Title: At2g44200 – CBF1-interacting co-repressor CIR, N-terminal, Arabidopsis thaliana

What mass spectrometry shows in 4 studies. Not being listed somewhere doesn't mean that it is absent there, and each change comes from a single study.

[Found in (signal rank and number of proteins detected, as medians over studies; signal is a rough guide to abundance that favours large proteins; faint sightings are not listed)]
- whole plant; no. 5500 of 10000 (1 study)

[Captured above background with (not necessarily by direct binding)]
- anti-FLAG pull-downs from flowers of Arabidopsis thaliana; NRPD1-3xFLAG pull-down vs nrpd1-3 mutant without tag: quantified only in NRPD1 WT (n=3)
- streptavidin pull-downs from 10-day-old Arabidopsis thaliana seedlings; ACINUS-TurboID vs TurboID-YFP control: 99x (n=3)
- streptavidin pull-downs from 10-day-old Arabidopsis thaliana seedlings; SR45-TurboID vs TurboID-YFP control: 31x (n=3)
- anti-GFP pull-downs from nucleus-enriched extracts of 10-day-old Arabidopsis thaliana seedlings; ACINUS-VENUS-TurboID pull-down vs YFP-TurboID control pull-down: quantified only in ACINUS bait (n=3)